## Mus musculus Bifunctional heparan sulfate N-deacetylase/N-sulfotransferase 4 (Ndst4)

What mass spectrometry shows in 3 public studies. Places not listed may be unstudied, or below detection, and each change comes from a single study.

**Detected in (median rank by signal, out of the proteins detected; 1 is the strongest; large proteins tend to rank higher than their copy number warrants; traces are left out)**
* dorsal root ganglion  rank 3600 of 8800 (2 studies, 2300 to 4900)
* hippocampus  rank 5800 of 8400 (1 study)

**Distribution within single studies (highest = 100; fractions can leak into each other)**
* dorsal root ganglion 100

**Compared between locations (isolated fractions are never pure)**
* Mus musculus | dorsal spinal cord vs dorsal root ganglia | quantified only in DRG (n=6)